**Oryza sativa Os09g0343200 – Os09g0343200 protein**

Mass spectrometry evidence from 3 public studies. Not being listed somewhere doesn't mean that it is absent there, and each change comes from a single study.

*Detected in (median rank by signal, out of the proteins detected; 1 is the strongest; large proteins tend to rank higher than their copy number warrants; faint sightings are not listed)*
  leaf	rank 1300 of 7000 (2 studies, 990 to 1600)
  shoot	rank 1400 of 4300 (1 study)
  shoot (Oryza sativa with Rhizoctonia solani)	rank 1700 of 4300 (1 study)

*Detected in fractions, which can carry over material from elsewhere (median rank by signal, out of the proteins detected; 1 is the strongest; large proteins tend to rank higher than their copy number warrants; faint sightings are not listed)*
  shoot, extracellular vesicles	rank 420 of 3900 (1 study)
  shoot, extracellular vesicles (Oryza sativa with Rhizoctonia solani)	rank 600 of 3300 (1 study)